Title: PLA2G12A (Group XIIA secretory phospholipase A2) in Homo sapiens [Q9BZM1]

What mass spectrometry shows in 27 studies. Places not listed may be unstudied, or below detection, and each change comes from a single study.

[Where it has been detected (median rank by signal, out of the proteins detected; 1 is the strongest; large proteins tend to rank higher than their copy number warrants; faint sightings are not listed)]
* lymphoma cell lines  rank 2500 of 9100 (1 study)
* cultured adipocytes  rank 3600 of 6000 (1 study)
* jejunal mucosa  rank 3900 of 6400 (1 study)
* jejunal enterocytes  rank 3900 of 6200 (1 study)
* K562 cells  rank 4400 of 6500 (2 studies, 3300 to 5600)
* jejunal enteroids  rank 4600 of 6700 (1 study)
* SNU-C5 cells  rank 5200 of 8000 (1 study)
* LM2 cells  rank 5000 of 7400 (1 study)
* SNU-C5 cells (Homo sapiens with Escherichia coli)  rank 5700 of 9100 (1 study)
* induced pluripotent stem cells  rank 6600 of 9600 (1 study)

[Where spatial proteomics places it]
* nucleus (UniProt gives secreted and cytoplasm)  NCI-H1975 cells, NCI-H2009 cells

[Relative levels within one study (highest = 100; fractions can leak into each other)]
* autonomic ganglia cancer cell lines 100, prostate cancer cell lines 41, endometrium cancer cell lines 36, soft tissue cancer cell lines 33, down to thyroid cancer cells 10
* SK-BR-3 cells 100, LCC2 cells 95, HCC1569 cells 86, MCF7 cells 79, down to BT-549 cells 45
* HCC1419 cells 100, HCC38 cells 65, MCF7 cells 59, T47D cells 52, down to CAL-51 cells 26

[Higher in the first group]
* human HMC3 microglial cells; narciclasine (24 h) vs DMSO: 2.1x (n=3)
* human HMC3 microglial cells; Torin2 (24 h) vs DMSO: 1.9x (n=3)
* induced hepatocytes differentiated from human iPSCs in culture vs human induced pluripotent stem cells; induced hepatocytes vs iPSCs, both control: 1.7x (n=5)
* human Ff-I01 iPSCs differentiated into hepatocyte-like cells in 2D culture; day 7 of differentiation vs day 0 iPSCs: 2.4x (n=3)
* human Ff-I01 iPSCs differentiated into hepatocyte-like cells in 2D culture; day 9 of differentiation vs day 0 iPSCs: 1.9x (n=3)
* human Ff-I01 iPSCs differentiated into hepatocyte-like cells in 2D culture; day 11 of differentiation vs day 0 iPSCs: 2.1x (n=3)
* human Ff-I01 iPSCs differentiated into hepatocyte-like cells in 2D culture; day 13 of differentiation vs day 0 iPSCs: 3.5x (n=3); this study has 2 more such comparisons
* human JMSU1 bladder cancer cells; erdafitinib-resistant vs parental: 2.6x (n=3)
* human LNCaP cells grown in charcoal-stripped serum medium; 10 nM R1881 vs ethanol vehicle: 1.6x (n=3)
* pancreatic cells differentiated in vitro from human embryonic stem cell line HUES8; day 59 duct-like organoids vs day 13 pancreatic progenitors: 1.7x (n=3)
* human ReNcell neural stem cells differentiated into neurons; day 3 vs day 0 of neuronal induction, 3D culture: 1.6x (n=2)
* human ReNcell neural stem cells differentiated into neurons; day 8 vs day 0 of neuronal induction, 3D culture: 1.8x (n=2)
* human ReNcell neural stem cells differentiated into neurons; day 18 vs day 0 of neuronal induction, 3D culture: 2.1x (n=2)
* in vitro differentiated human SGBS adipocytes; rosiglitazone vs DMSO (8 days): 2.6x (n=3)
* in vitro differentiated human SGBS adipocytes; 10 µM TBBPS vs DMSO (8 days): 2.2x (n=4)

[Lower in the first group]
* FACS-sorted erythroid cells from in vitro differentiation of human CD34+ hematopoietic stem and progenitor cells; polychromatophilic stage vs late basophilic stage: 2.3x (n=4)
* human HCC827 lung adenocarcinoma cells; gefitinib-resistant HCC827/GR vs parental HCC827: 1.5x (n=3)
* human Flp-In T-REx HEK293 cells inducibly expressing V5-FLAG-tagged GCase or empty vector; E326K GCase overexpression vs empty vector: 1.3x (n=2)
* human HEK293T cells; MG132 vs DMSO in complete medium: 1.8x (n=4)
* human induced pluripotent stem cells differentiated into keratinocytes in culture; passage 0 vs day 17 of differentiation: 1.8x (n=5)
* human KOLF2.1J iPSCs differentiated into neurons in culture; day 3 of neuronal differentiation vs undifferentiated iPSCs: quantified only in day 0 (n=5)
* early-stage non-small cell lung cancer tumours; squamous cell carcinoma vs adenocarcinoma: 1.5x (n=32)
* human induced pluripotent stem cell-derived retinal pigment epithelium monolayers; 48 h after enzymatic dissociation vs undissociated monolayer: 1.5x (n=3)

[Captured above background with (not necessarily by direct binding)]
* GFP-Trap pull-downs from human HEK293 cells overexpressing EGFP-tagged constructs; EGFP-MAST1 truncation mast27 pull-down vs EGFP alone: quantified only in MAST1 trunc 27 (n=3)
* GFP-Trap pull-downs from human HEK293 cells overexpressing EGFP-tagged constructs; EGFP-MAST1 truncation mast116 pull-down vs EGFP alone: quantified only in MAST1 trunc 116 (n=3)
* GFP-Trap pull-downs from human HEK293 cells overexpressing EGFP-tagged constructs; EGFP-MAST1 truncation mast168 pull-down vs EGFP alone: quantified only in MAST1 trunc 168 (n=3)